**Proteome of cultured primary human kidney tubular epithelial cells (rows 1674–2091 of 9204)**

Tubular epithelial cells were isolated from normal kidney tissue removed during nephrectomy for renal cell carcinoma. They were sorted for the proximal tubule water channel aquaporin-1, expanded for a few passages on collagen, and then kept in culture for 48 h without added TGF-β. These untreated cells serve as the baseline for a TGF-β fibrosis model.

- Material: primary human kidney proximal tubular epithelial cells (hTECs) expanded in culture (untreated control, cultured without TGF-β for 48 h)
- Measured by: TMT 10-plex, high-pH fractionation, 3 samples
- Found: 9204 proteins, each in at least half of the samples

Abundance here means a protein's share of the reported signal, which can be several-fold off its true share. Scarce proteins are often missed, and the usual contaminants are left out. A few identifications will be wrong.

1674. FHL1 (Four and a half LIM domains protein 1) | 0.014%
1675. SUGP2 (SURP and G-patch domain-containing protein 2) | 0.014%
1676. ATP1B1 (Sodium/potassium-transporting ATPase subunit beta-1) | 0.014%
1677. AK1 (Adenylate kinase isoenzyme 1) | 0.014%
1678. TSNAX (Translin-associated protein X) | 0.014%
1679. GORASP2 (Golgi reassembly-stacking protein 2) | 0.014%
1680. RPS14 (Small ribosomal subunit protein uS11) | 0.014%
1681. TUT7 (Terminal uridylyltransferase 7) | 0.014%
1682. HMGN1 (Non-histone chromosomal protein HMG-14) | 0.014%
1683. SETD3 (Actin-histidine N-methyltransferase) | 0.014%
1684. KIF1Bbeta (Kinesin family member 1Bbeta isoform II) | 0.014%
1685. MOV10 (Helicase MOV-10) | 0.014%
1686. PTPRJ (Receptor-type tyrosine-protein phosphatase eta) | 0.014%
1687. NUFIP2 (FMR1-interacting protein NUFIP2) | 0.014%
1688. ATG7 (Ubiquitin-like modifier-activating enzyme ATG7) | 0.014%
1689. ZNF185 (Zinc finger protein 185) | 0.014%
1690. EXOC3 (Exocyst complex component 3) | 0.014%
1691. MTAP (S-methyl-5'-thioadenosine phosphorylase) | 0.014%
1692. METAP1 (Methionine aminopeptidase 1) | 0.014%
1693. EHBP1 (EH domain-binding protein 1) | 0.014%
1694. SLFN5 (Schlafen family member 5) | 0.014%
1695. NDUFS2 (NADH dehydrogenase [ubiquinone] iron-sulfur protein 2, mitochondrial) | 0.014%
1696. PARD3 (Partitioning defective 3 homolog) | 0.014%
1697. EPS8 (Epidermal growth factor receptor kinase substrate 8) | 0.014%
1698. EVPL (Envoplakin) | 0.014%
1699. EIF2AK4 (eIF-2-alpha kinase GCN2) | 0.014%
1700. MYEF2 (Myelin expression factor 2) | 0.014%
1701. XRN1 (5'-3' exoribonuclease 1) | 0.014%
1702. SLC2A1 (Solute carrier family 2, facilitated glucose transporter member 1) | 0.014%
1703. ZC3H7B (Zinc finger CCCH domain-containing protein 7B) | 0.014%
1704. HDGFL2 (Hepatoma-derived growth factor-related protein 2) | 0.014%
1705. SRSF9 (Serine/arginine-rich splicing factor 9) | 0.014%
1706. RELCH (RAB11-binding protein RELCH) | 0.014%
1707. SNW1 (SNW domain-containing protein 1) | 0.014%
1708. MACROH2A2 (Core histone macro-H2A.2) | 0.014%
1709. USP8 (Ubiquitin carboxyl-terminal hydrolase 8) | 0.014%
1710. EPB41L3 (Band 4.1-like protein 3) | 0.014%
1711. PDS5B (Sister chromatid cohesion protein PDS5 homolog B) | 0.014%
1712. NAE1 (NEDD8-activating enzyme E1 regulatory subunit) | 0.013%
1713. CCDC88A (Girdin) | 0.013%
1714. EIF4E (Eukaryotic translation initiation factor 4E) | 0.013%
1715. TM9SF1 (Transmembrane 9 superfamily member 1) | 0.013%
1716. PRKAA1 (5'-AMP-activated protein kinase catalytic subunit alpha-1) | 0.013%
1717. DIAPH2 (Diaphanous homolog 2 (Drosophila), isoform CRA_a) | 0.013%
1718. CCDC50 (Coiled-coil domain-containing protein 50) | 0.013%
1719. PPP1R13L (RelA-associated inhibitor) | 0.013%
1720. CPSF6 (Cleavage and polyadenylation specificity factor subunit 6) | 0.013%
1721. GOLM1 (Golgi membrane protein 1) | 0.013%
1722. GRPEL1 (GrpE protein homolog 1, mitochondrial) | 0.013%
1723. NUCB2 (Nucleobindin-2) | 0.013%
1724. SNX9 (Sorting nexin-9) | 0.013%
1725. THUMPD1 (THUMP domain-containing protein 1) | 0.013%
1726. NMT1 (Glycylpeptide N-tetradecanoyltransferase 1) | 0.013%
1727. LEMD2 (LEM domain-containing protein 2) | 0.013%
1728. UQCRB (Cytochrome b-c1 complex subunit 7) | 0.013%
1729. CEBPZ (CCAAT/enhancer-binding protein zeta) | 0.013%
1730. TTC1 (Tetratricopeptide repeat protein 1) | 0.013%
1731. CLASP2 (CLIP-associating protein 2) | 0.013%
1732. SH3KBP1 (SH3 domain-containing kinase-binding protein 1) | 0.013%
1733. UBE2O ((E3-independent) E2 ubiquitin-conjugating enzyme) | 0.013%
1734. FDPS (Farnesyl pyrophosphate synthase) | 0.013%
1735. TOR1AIP2 (Torsin-1A-interacting protein 2) | 0.013%
1736. MAP2K1 (Dual specificity mitogen-activated protein kinase kinase 1) | 0.013%
1737. FTL (Ferritin light chain) | 0.013%
1738. ACY1 (Aminoacylase-1) | 0.013%
1739. NEFM (Neurofilament medium polypeptide) | 0.013%
1740. GFUS (GDP-L-fucose synthase) | 0.013%
1741. UTP14A (U3 small nucleolar RNA-associated protein 14 homolog A) | 0.013%
1742. FAHD1 (Oxaloacetate tautomerase FAHD1, mitochondrial) | 0.013%
1743. AIMP2 (Aminoacyl tRNA synthase complex-interacting multifunctional protein 2) | 0.013%
1744. ADPRS (ADP-ribosylhydrolase ARH3) | 0.013%
1745. HEBP1 (Heme-binding protein 1) | 0.013%
1746. GNAS (Guanine nucleotide-binding protein G(s) subunit alpha isoforms short) | 0.013%
1747. STX5 (Syntaxin-5) | 0.013%
1748. RNF20 (E3 ubiquitin-protein ligase BRE1A) | 0.013%
1749. CTTNBP2NL (CTTNBP2 N-terminal-like protein) | 0.013%
1750. CCDC22 (Coiled-coil domain-containing protein 22) | 0.013%
1751. DLG5 (Disks large homolog 5) | 0.013%
1752. UBASH3B (Ubiquitin-associated and SH3 domain-containing protein B) | 0.013%
1753. GOLGA5 (Golgin subfamily A member 5) | 0.013%
1754. H2BC21 (Histone H2B type 2-E) | 0.013%
1755. PIEZO1 (Piezo-type mechanosensitive ion channel component 1) | 0.013%
1756. DDX54 (ATP-dependent RNA helicase DDX54) | 0.013%
1757. TRPV2 (Transient receptor potential cation channel subfamily V member 2) | 0.013%
1758. BANF1 (Barrier-to-autointegration factor) | 0.013%
1759. U2AF2 (Splicing factor U2AF 65 kDa subunit) | 0.013%
1760. PES1 (Pescadillo homolog) | 0.013%
1761. SYAP1 (Synapse-associated protein 1) | 0.013%
1762. TEX10 (Testis-expressed protein 10) | 0.013%
1763. DENR (Density-regulated protein) | 0.013%
1764. EEF1E1 (Eukaryotic translation elongation factor 1 epsilon-1) | 0.013%
1765. CORO7 (Coronin-7) | 0.013%
1766. PPP1R21 (Protein phosphatase 1 regulatory subunit 21) | 0.013%
1767. MBNL1 (Muscleblind-like protein 1) | 0.013%
1768. S100A16 (Protein S100-A16) | 0.013%
1769. GTF3C1 (General transcription factor 3C polypeptide 1) | 0.013%
1770. SRPRB (Signal recognition particle receptor subunit beta) | 0.013%
1771. PKN2 (Serine/threonine-protein kinase N2) | 0.013%
1772. FSTL1 (Follistatin-related protein 1) | 0.013%
1773. DSG2 (Desmoglein-2) | 0.013%
1774. RIC8A (Chaperone Ric-8A) | 0.013%
1775. UBE3A (Ubiquitin-protein ligase E3A) | 0.013%
1776. MCTS1 (Malignant T-cell-amplified sequence 1) | 0.013%
1777. SAP18 (Histone deacetylase complex subunit SAP18) | 0.013%
1778. CPSF1 (Cleavage and polyadenylation specificity factor subunit 1) | 0.013%
1779. AP2S1 (AP-2 complex subunit sigma) | 0.013%
1780. NUTF2 (Nuclear transport factor 2) | 0.013%
1781. SSR4 (Translocon-associated protein subunit delta) | 0.013%
1782. SMC2 (Structural maintenance of chromosomes protein 2) | 0.013%
1783. SCYL1 (N-terminal kinase-like protein) | 0.013%
1784. RPL22 (Large ribosomal subunit protein eL22) | 0.013%
1785. NAA25 (N-alpha-acetyltransferase 25, NatB auxiliary subunit) | 0.013%
1786. ATRX (Transcriptional regulator ATRX) | 0.013%
1787. STRN (Striatin) | 0.013%
1788. PSMD9 (26S proteasome non-ATPase regulatory subunit 9) | 0.013%
1789. CBS (Cystathionine beta-synthase) | 0.013%
1790. CUL5 (Cullin-5) | 0.013%
1791. CYP51A1 (Lanosterol 14-alpha demethylase) | 0.013%
1792. RBM10 (RNA-binding protein 10) | 0.013%
1793. TBCB (Tubulin-folding cofactor B) | 0.013%
1794. LARP4B (La-related protein 4B) | 0.013%
1795. PIK3C3 (Phosphatidylinositol 3-kinase catalytic subunit type 3) | 0.013%
1796. GOLIM4 (Golgi integral membrane protein 4) | 0.013%
1797. VPS33B (Vacuolar protein sorting-associated protein 33B) | 0.013%
1798. CIAPIN1 (Anamorsin) | 0.013%
1799. PLXNA1 (Plexin-A1) | 0.013%
1800. SFXN3 (Sideroflexin-3) | 0.013%
1801. EMD (Emerin) | 0.013%
1802. PARP9 (Protein mono-ADP-ribosyltransferase PARP9) | 0.013%
1803. ADD1 (Alpha-adducin) | 0.013%
1804. SYNPO (Synaptopodin) | 0.013%
1805. UBE4B (Ubiquitin conjugation factor E4 B) | 0.013%
1806. LACTB2 (Endoribonuclease LACTB2) | 0.013%
1807. AKR7A2 (Aflatoxin B1 aldehyde reductase member 2) | 0.013%
1808. SFXN1 (Sideroflexin-1) | 0.013%
1809. LAMB2 (Laminin subunit beta-2) | 0.013%
1810. SCEL (Sciellin) | 0.013%
1811. OXA1L (Mitochondrial inner membrane protein OXA1L) | 0.013%
1812. CPSF7 (Cleavage and polyadenylation specificity factor subunit 7) | 0.013%
1813. UBE2Z (Ubiquitin-conjugating enzyme E2 Z) | 0.013%
1814. ACTN3 (Alpha-actinin-3) | 0.013%
1815. MIPEP (Mitochondrial intermediate peptidase) | 0.013%
1816. LCP1 (Plastin-2) | 0.013%
1817. ARPC5L (Actin-related protein 2/3 complex subunit 5-like protein) | 0.013%
1818. HPRT1 (Hypoxanthine-guanine phosphoribosyltransferase) | 0.013%
1819. CFL2 (Cofilin-2) | 0.013%
1820. KYAT3 (Kynurenine--oxoglutarate transaminase 3) | 0.013%
1821. PVR (Poliovirus receptor) | 0.013%
1822. RHEB (GTP-binding protein Rheb) | 0.013%
1823. NDUFS3 (NADH dehydrogenase [ubiquinone] iron-sulfur protein 3, mitochondrial) | 0.012%
1824. TBRG4 (FAST kinase domain-containing protein 4) | 0.012%
1825. MESD (LRP chaperone MESD) | 0.012%
1826. CACNA2D1 (Voltage-dependent calcium channel subunit alpha-2/delta-1) | 0.012%
1827. DAPK3 (Death-associated protein kinase 3) | 0.012%
1828. MST4 (Serine/threonine-protein kinase MST4) | 0.012%
1829. DAB2 (Disabled homolog 2) | 0.012%
1830. RCC1 (Regulator of chromosome condensation) | 0.012%
1831. MRPS27 (Small ribosomal subunit protein mS27) | 0.012%
1832. TAOK1 (Serine/threonine-protein kinase TAO1) | 0.012%
1833. ITCH (E3 ubiquitin-protein ligase Itchy homolog) | 0.012%
1834. ITSN1 (Intersectin-1) | 0.012%
1835. BCAT1 (Branched-chain-amino-acid aminotransferase, cytosolic) | 0.012%
1836. PDCD10 (Programmed cell death protein 10) | 0.012%
1837. RCN2 (Reticulocalbin-2) | 0.012%
1838. VPS45 (Vacuolar protein sorting-associated protein 45) | 0.012%
1839. DIDO1 (Death-inducer obliterator 1) | 0.012%
1840. PSMD7 (26S proteasome non-ATPase regulatory subunit 7) | 0.012%
1841. RBM39 (RNA-binding protein 39) | 0.012%
1842. ARFGAP2 (ADP-ribosylation factor GTPase-activating protein 2) | 0.012%
1843. TRMT5 (tRNA (guanine(37)-N(1))-methyltransferase) | 0.012%
1844. YES1 (Tyrosine-protein kinase Yes) | 0.012%
1845. MRPS22 (Small ribosomal subunit protein mS22) | 0.012%
1846. ASAP1 (Arf-GAP with SH3 domain, ANK repeat and PH domain-containing protein 1) | 0.012%
1847. DHX57 (Putative ATP-dependent RNA helicase DHX57) | 0.012%
1848. PCCB (Propionyl-CoA carboxylase beta chain, mitochondrial) | 0.012%
1849. BCAT2 (Branched-chain-amino-acid aminotransferase, mitochondrial) | 0.012%
1850. SDCBP (Syndecan binding protein (Syntenin), isoform CRA_a) | 0.012%
1851. GUSB (Beta-glucuronidase) | 0.012%
1852. RBM15 (Putative RNA-binding protein 15) | 0.012%
1853. RRM1 (Ribonucleoside-diphosphate reductase large subunit) | 0.012%
1854. CUX1 (Homeobox protein cut-like 1) | 0.012%
1855. BCL2L2 (Bcl-2-like protein 2) | 0.012%
1856. STK39 (STE20/SPS1-related proline-alanine-rich protein kinase) | 0.012%
1857. EIF2B4 (Translation initiation factor eIF2B subunit delta) | 0.012%
1858. ARFIP1 (Arfaptin-1) | 0.012%
1859. BMS1 (Ribosome biogenesis protein BMS1 homolog) | 0.012%
1860. SUN1 (SUN domain-containing protein 1) | 0.012%
1861. CSNK2A2 (Casein kinase II subunit alpha') | 0.012%
1862. ITPR2 (Inositol 1,4,5-trisphosphate-gated calcium channel ITPR2) | 0.012%
1863. NAGLU (Alpha-N-acetylglucosaminidase) | 0.012%
1864. PTGIS (Prostacyclin synthase) | 0.012%
1865. PI4K2A (Phosphatidylinositol 4-kinase type 2-alpha) | 0.012%
1866. GGT1 (Glutathione hydrolase 1 proenzyme) | 0.012%
1867. H6PD (GDH/6PGL endoplasmic bifunctional protein) | 0.012%
1868. PDXK (Pyridoxal kinase) | 0.012%
1869. PDCD6 (Programmed cell death protein 6) | 0.012%
1870. MAOA (Amine oxidase [flavin-containing] A) | 0.012%
1871. NOC2L (Nucleolar complex protein 2 homolog) | 0.012%
1872. TCEA1 (Transcription elongation factor A protein 1) | 0.012%
1873. GNAI3 (Guanine nucleotide-binding protein G(i) subunit alpha-3) | 0.012%
1874. SRGAP1 (SLIT-ROBO Rho GTPase-activating protein 1) | 0.012%
1875. CNN1 (Calponin-1) | 0.012%
1876. DUSP3 (Dual specificity protein phosphatase 3) | 0.012%
1877. CCDC124 (Coiled-coil domain-containing protein 124) | 0.012%
1878. KPNA3 (Importin subunit alpha-4) | 0.012%
1879. ARHGEF17 (Rho guanine nucleotide exchange factor 17) | 0.012%
1880. SAFB2 (Scaffold attachment factor B2) | 0.012%
1881. DLGAP4 (Disks large-associated protein 4) | 0.012%
1882. NUDT21 (Cleavage and polyadenylation specificity factor subunit 5) | 0.012%
1883. LARP7 (La-related protein 7) | 0.012%
1884. SH3GLB1 (Endophilin-B1) | 0.012%
1885. ETHE1 (Persulfide dioxygenase ETHE1, mitochondrial) | 0.012%
1886. MAP7D3 (MAP7 domain-containing protein 3) | 0.012%
1887. MGAM (Maltase-glucoamylase) | 0.012%
1888. DIABLO (Diablo IAP-binding mitochondrial protein) | 0.012%
1889. EHHADH (Peroxisomal bifunctional enzyme) | 0.012%
1890. CDK5RAP3 (CDK5 regulatory subunit-associated protein 3) | 0.012%
1891. ZW10 (Centromere/kinetochore protein zw10 homolog) | 0.012%
1892. CSRP2 (Cysteine and glycine-rich protein 2) | 0.012%
1893. LIG3 (DNA ligase 3) | 0.012%
1894. DRG2 (Developmentally-regulated GTP-binding protein 2) | 0.012%
1895. PGRMC1 (Membrane-associated progesterone receptor component 1) | 0.012%
1896. TPM2 (Tropomyosin beta chain) | 0.012%
1897. PDPR (Pyruvate dehydrogenase phosphatase regulatory subunit, mitochondrial) | 0.012%
1898. TBK1 (Serine/threonine-protein kinase TBK1) | 0.012%
1899. GTF2F2 (General transcription factor IIF subunit 2) | 0.012%
1900. UROD (Uroporphyrinogen decarboxylase) | 0.012%
1901. ANAPC1 (Anaphase-promoting complex subunit 1) | 0.012%
1902. SRSF7 (Serine/arginine-rich splicing factor 7) | 0.012%
1903. STAMBP (STAM-binding protein) | 0.012%
1904. NBEAL1 (Neurobeachin-like protein 1) | 0.012%
1905. SKIC8 (Superkiller complex protein 8) | 0.012%
1906. SAMD9 (Sterile alpha motif domain-containing protein 9) | 0.012%
1907. TARDBP (TAR DNA-binding protein 43) | 0.012%
1908. PGLS (6-phosphogluconolactonase) | 0.012%
1909. FHOD1 (FH1/FH2 domain-containing protein 1) | 0.012%
1910. MAT2B (Methionine adenosyltransferase 2 subunit beta) | 0.012%
1911. SEC23B (Protein transport protein Sec23B) | 0.012%
1912. SAMD9L (Sterile alpha motif domain-containing protein 9-like) | 0.012%
1913. SLC16A3 (Monocarboxylate transporter 4) | 0.012%
1914. VAV2 (Guanine nucleotide exchange factor VAV2) | 0.012%
1915. IK (Protein Red) | 0.012%
1916. ATP2C1 (Calcium-transporting ATPase type 2C member 1) | 0.012%
1917. ARFGEF2 (Brefeldin A-inhibited guanine nucleotide-exchange protein 2) | 0.012%
1918. ABCB1 (ATP-dependent translocase ABCB1) | 0.012%
1919. MAP4K5 (Mitogen-activated protein kinase kinase kinase kinase 5) | 0.012%
1920. STX7 (Syntaxin-7) | 0.012%
1921. PRPF4 (U4/U6 small nuclear ribonucleoprotein Prp4) | 0.012%
1922. USP34 (Ubiquitin carboxyl-terminal hydrolase 34) | 0.012%
1923. NOP14 (Nucleolar protein 14) | 0.012%
1924. PTPN14 (Tyrosine-protein phosphatase non-receptor type 14) | 0.012%
1925. KIF13B (Kinesin-like protein KIF13B) | 0.012%
1926. TST (Thiosulfate sulfurtransferase) | 0.012%
1927. STARD13 (StAR-related lipid transfer protein 13) | 0.012%
1928. YTHDF3 (YTH domain-containing family protein 3) | 0.012%
1929. SERPINB8 (Serpin B8) | 0.012%
1930. ADD3 (Gamma-adducin) | 0.012%
1931. GNG12 (Guanine nucleotide-binding protein G(I)/G(S)/G(O) subunit gamma-12) | 0.012%
1932. KIDINS220 (Kinase D-interacting substrate of 220 kDa) | 0.012%
1933. DCTN4 (Dynactin subunit 4) | 0.012%
1934. TXNDC17 (Thioredoxin domain-containing protein 17) | 0.012%
1935. ARL6IP5 (PRA1 family protein 3) | 0.012%
1936. MTR (Methionine synthase) | 0.012%
1937. KANK2 (KN motif and ankyrin repeat domain-containing protein 2) | 0.012%
1938. TBC1D5 (TBC1 domain family member 5) | 0.012%
1939. OSBPL3 (Oxysterol-binding protein-related protein 3) | 0.012%
1940. CSTF3 (Cleavage stimulation factor subunit 3) | 0.012%
1941. PEX19 (Peroxisomal biogenesis factor 19) | 0.012%
1942. SNU13 (NHP2-like protein 1) | 0.012%
1943. IPO4 (Importin-4) | 0.012%
1944. AHCTF1 (Protein ELYS) | 0.012%
1945. TBC1D8B (TBC1 domain family member 8B) | 0.012%
1946. RRS1 (Ribosome biogenesis regulatory protein homolog) | 0.012%
1947. TUBGCP2 (Gamma-tubulin complex component 2) | 0.012%
1948. ASNA1 | 0.012%
1949. TRAM1 (Translocating chain-associated membrane protein 1) | 0.012%
1950. SMU1 (WD40 repeat-containing protein SMU1) | 0.012%
1951. NFKB1 (Nuclear factor NF-kappa-B p105 subunit) | 0.012%
1952. HEATR5B (HEAT repeat-containing protein 5B) | 0.012%
1953. CHERP (Calcium homeostasis endoplasmic reticulum protein) | 0.012%
1954. NUCKS1 (Nuclear ubiquitous casein and cyclin-dependent kinase substrate 1) | 0.012%
1955. MYO10 (Unconventional myosin-X) | 0.012%
1956. CD9 (Tetraspanin) | 0.012%
1957. ACTL6A (Actin-like protein 6A) | 0.012%
1958. INTS1 (Integrator complex subunit 1) | 0.012%
1959. COPS6 (COP9 signalosome complex subunit 6) | 0.012%
1960. VAC14 (Protein VAC14 homolog) | 0.012%
1961. BRD4 (Bromodomain-containing protein 4) | 0.012%
1962. POFUT2 (GDP-fucose protein O-fucosyltransferase 2) | 0.012%
1963. PRP4K (Serine/threonine-protein kinase PRP4 homolog) | 0.012%
1964. U2AF1 (Splicing factor U2AF 35 kDa subunit) | 0.012%
1965. RBM12B (RNA-binding protein 12B) | 0.012%
1966. EIF1AY (Eukaryotic translation initiation factor 1A, Y-chromosomal) | 0.012%
1967. ELP2 (Elongator complex protein 2) | 0.012%
1968. RBM17 (Splicing factor 45) | 0.012%
1969. AGO2 (Protein argonaute-2) | 0.012%
1970. DBI (Acyl-CoA-binding protein) | 0.012%
1971. DOP1B (Protein DOP1B) | 0.012%
1972. PPIF (Peptidyl-prolyl cis-trans isomerase F, mitochondrial) | 0.012%
1973. BRIX1 (Ribosome biogenesis protein BRX1 homolog) | 0.012%
1974. GNL1 (Guanine nucleotide-binding protein-like 1) | 0.012%
1975. PTPRF (Receptor-type tyrosine-protein phosphatase F) | 0.012%
1976. ARHGEF5 (Rho guanine nucleotide exchange factor 5) | 0.012%
1977. CDCP1 (CUB domain-containing protein 1) | 0.012%
1978. NCSTN (Nicastrin) | 0.012%
1979. UTP4 (U3 small nucleolar RNA-associated protein 4 homolog) | 0.011%
1980. PFDN2 (Prefoldin subunit 2) | 0.011%
1981. YME1L1 (ATP-dependent zinc metalloprotease YME1L1) | 0.011%
1982. NDRG1 (Protein NDRG1) | 0.011%
1983. POGLUT2 (Protein O-glucosyltransferase 2) | 0.011%
1984. LBR (Delta(14)-sterol reductase LBR) | 0.011%
1985. COG7 (Conserved oligomeric Golgi complex subunit 7) | 0.011%
1986. CTNNBL1 (Beta-catenin-like protein 1) | 0.011%
1987. CTBP1 (C-terminal-binding protein 1) | 0.011%
1988. BPNT1 (3'(2'),5'-bisphosphate nucleotidase 1) | 0.011%
1989. CTAGE5 (cTAGE family member 5) | 0.011%
1990. CYCS (Cytochrome c) | 0.011%
1991. MCM3 (DNA replication licensing factor MCM3) | 0.011%
1992. CRIM1 (Cysteine-rich motor neuron 1 protein) | 0.011%
1993. MANBA (Beta-mannosidase) | 0.011%
1994. EPHB2 (Ephrin type-B receptor 2) | 0.011%
1995. RPL37 (Large ribosomal subunit protein eL37) | 0.011%
1996. MX1 (Interferon-induced GTP-binding protein Mx1) | 0.011%
1997. ERLEC1 (Endoplasmic reticulum lectin 1) | 0.011%
1998. CLPTM1 (Putative lipid scramblase CLPTM1) | 0.011%
1999. NHERF1 (Na(+)/H(+) exchange regulatory cofactor NHE-RF1) | 0.011%
2000. STAM2 (Signal transducing adapter molecule 2) | 0.011%
2001. CPPED1 (Serine/threonine-protein phosphatase CPPED1) | 0.011%
2002. NOC3L (Nucleolar complex protein 3 homolog) | 0.011%
2003. TBL3 (Transducin beta-like protein 3) | 0.011%
2004. CSK (Tyrosine-protein kinase CSK) | 0.011%
2005. TNPO3 (Transportin-3) | 0.011%
2006. NUP107 (Nuclear pore complex protein Nup107) | 0.011%
2007. CIRBP (Cold-inducible RNA-binding protein) | 0.011%
2008. CSNK1A1 (Casein kinase I isoform alpha) | 0.011%
2009. DDAH1 (N(G),N(G)-dimethylarginine dimethylaminohydrolase 1) | 0.011%
2010. TXNDC12 (Thioredoxin domain-containing protein 12) | 0.011%
2011. SLC44A2 (Choline transporter-like protein 2) | 0.011%
2012. BAG6 (Large proline-rich protein BAG6) | 0.011%
2013. GSTM2 (Glutathione S-transferase Mu 2) | 0.011%
2014. COL6A1 (Collagen alpha-1(VI) chain) | 0.011%
2015. MRPS9 (Small ribosomal subunit protein uS9m) | 0.011%
2016. CD81 (CD81 antigen) | 0.011%
2017. CD151 (CD151 antigen) | 0.011%
2018. IPO11 (Importin-11) | 0.011%
2019. QSOX2 (Sulfhydryl oxidase 2) | 0.011%
2020. HPCAL1 (Hippocalcin-like protein 1) | 0.011%
2021. IVD (Isovaleryl-CoA dehydrogenase, mitochondrial) | 0.011%
2022. RARS2 (Probable arginine--tRNA ligase, mitochondrial) | 0.011%
2023. ARHGEF12 (Rho guanine nucleotide exchange factor 12) | 0.011%
2024. NDUFAF2 (NADH dehydrogenase [ubiquinone] 1 alpha subcomplex assembly factor 2) | 0.011%
2025. ACP2 (Lysosomal acid phosphatase) | 0.011%
2026. PRPF31 (U4/U6 small nuclear ribonucleoprotein Prp31) | 0.011%
2027. NAA50 (N-alpha-acetyltransferase 50) | 0.011%
2028. GTF2F1 (General transcription factor IIF subunit 1) | 0.011%
2029. SDAD1 (Protein SDA1 homolog) | 0.011%
2030. THUMPD3 (tRNA (guanine(6)-N(2))-methyltransferase THUMP3) | 0.011%
2031. ADSS2 (Adenylosuccinate synthetase isozyme 2) | 0.011%
2032. SNX12 (Sorting nexin-12) | 0.011%
2033. ARHGEF28 (Rho guanine nucleotide exchange factor 28) | 0.011%
2034. PAIP1 (Polyadenylate-binding protein-interacting protein 1) | 0.011%
2035. RBBP6 (E3 ubiquitin-protein ligase RBBP6) | 0.011%
2036. CC2D1B (Coiled-coil and C2 domain-containing protein 1B) | 0.011%
2037. CARS2 (Probable cysteine--tRNA ligase, mitochondrial) | 0.011%
2038. NPTN (Neuroplastin) | 0.011%
2039. RIPOR1 (Rho family-interacting cell polarization regulator 1) | 0.011%
2040. SSR1 (Translocon-associated protein subunit alpha) | 0.011%
2041. COPG2 (Coatomer subunit gamma-2) | 0.011%
2042. ARHGEF40 (Rho guanine nucleotide exchange factor 40) | 0.011%
2043. THYN1 (Thymocyte nuclear protein 1) | 0.011%
2044. UBE2M (NEDD8-conjugating enzyme Ubc12) | 0.011%
2045. DCBLD2 (Discoidin, CUB and LCCL domain-containing protein 2) | 0.011%
2046. RTCA (RNA 3'-terminal phosphate cyclase) | 0.011%
2047. PHKB (Phosphorylase b kinase regulatory subunit beta) | 0.011%
2048. ZFYVE26 (Zinc finger FYVE domain-containing protein 26) | 0.011%
2049. SF1 (Splicing factor 1) | 0.011%
2050. PTCD3 (Small ribosomal subunit protein mS39) | 0.011%
2051. RABGGTA (Geranylgeranyl transferase type-2 subunit alpha) | 0.011%
2052. PYCR1 (Pyrroline-5-carboxylate reductase 1, mitochondrial) | 0.011%
2053. ACSS2 (Acetyl-coenzyme A synthetase, cytoplasmic) | 0.011%
2054. MSH2 (DNA mismatch repair protein Msh2) | 0.011%
2055. ANKRD17 (Ankyrin repeat domain-containing protein 17) | 0.011%
2056. CYC1 (Cytochrome c1, heme protein, mitochondrial) | 0.011%
2057. GNPDA2 (Glucosamine-6-phosphate deaminase 2) | 0.011%
2058. HLA-B (HLA class I histocompatibility antigen, B alpha chain) | 0.011%
2059. NCOR2 (Nuclear receptor corepressor 2) | 0.011%
2060. RABEP2 (Rab GTPase-binding effector protein 2) | 0.011%
2061. MRPL37 (Large ribosomal subunit protein mL37) | 0.011%
2062. PPP1R9B (Neurabin-2) | 0.011%
2063. WDFY3 (WD repeat and FYVE domain-containing protein 3) | 0.011%
2064. PRPF3 (U4/U6 small nuclear ribonucleoprotein Prp3) | 0.011%
2065. A0A096LPI6 (Uncharacterized protein) | 0.011%
2066. WDR33 (pre-mRNA 3' end processing protein WDR33) | 0.011%
2067. CPT1A (Carnitine O-palmitoyltransferase 1, liver isoform) | 0.011%
2068. CC2D1A (Coiled-coil and C2 domain-containing protein 1A) | 0.011%
2069. TSFM (Elongation factor Ts, mitochondrial) | 0.011%
2070. XPO5 (Exportin-5) | 0.011%
2071. HSPA2 (Heat shock-related 70 kDa protein 2) | 0.011%
2072. COL6A2 (Collagen alpha-2(VI) chain) | 0.011%
2073. MRPS15 (Small ribosomal subunit protein uS15m) | 0.011%
2074. GNPAT (Dihydroxyacetone phosphate acyltransferase) | 0.011%
2075. PTGES2 (Prostaglandin E synthase 2) | 0.011%
2076. USP10 (Ubiquitin carboxyl-terminal hydrolase 10) | 0.011%
2077. VPS13A (Intermembrane lipid transfer protein VPS13A) | 0.011%
2078. OCIAD1 (OCIA domain-containing protein 1) | 0.011%
2079. ARHGEF10 (Rho guanine nucleotide exchange factor 10) | 0.011%
2080. MRPL3 (Large ribosomal subunit protein uL3m) | 0.011%
2081. MRPL15 (Large ribosomal subunit protein uL15m) | 0.011%
2082. BCL2L13 (Bcl-2-like protein 13) | 0.011%
2083. BOP1 (Ribosome biogenesis protein BOP1) | 0.011%
2084. ABHD10 (Palmitoyl-protein thioesterase ABHD10, mitochondrial) | 0.011%
2085. GRSF1 (G-rich sequence factor 1) | 0.011%
2086. ATP5IF1 (ATPase inhibitor, mitochondrial) | 0.011%
2087. SUN2 (SUN domain-containing protein 2) | 0.011%
2088. ACSF2 (Medium-chain acyl-CoA ligase ACSF2, mitochondrial) | 0.011%
2089. USP39 (Ubiquitin carboxyl-terminal hydrolase 39) | 0.011%
2090. MRPS31 (Small ribosomal subunit protein mS31) | 0.011%
2091. EIF3K (Eukaryotic translation initiation factor 3 subunit K) | 0.011%